**Tc00.1047053511281.59 (Signal recognition particle subunit SRP19), Trypanosoma cruzi**

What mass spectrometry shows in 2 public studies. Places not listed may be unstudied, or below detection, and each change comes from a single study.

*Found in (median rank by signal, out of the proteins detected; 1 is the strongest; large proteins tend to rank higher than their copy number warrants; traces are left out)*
  cultured cells | no. 1300 of 2600 (2 studies, 950 to 1700)

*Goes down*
  metacyclic trypomastigotes vs epimastigotes [Trypanosoma cruzi Sylvio X10 metacyclic trypomastigotes purified from culture vs Trypanosoma cruzi Sylvio X10 epimastigotes from axenic culture]: 1.5x (n=4)
  amastigotes vs epimastigotes [Trypanosoma cruzi Sylvio X10 amastigotes purified from infected H9-C2 cardiomyocyte cultures vs Trypanosoma cruzi Sylvio X10 epimastigotes from axenic culture]: 2.1x (n=4)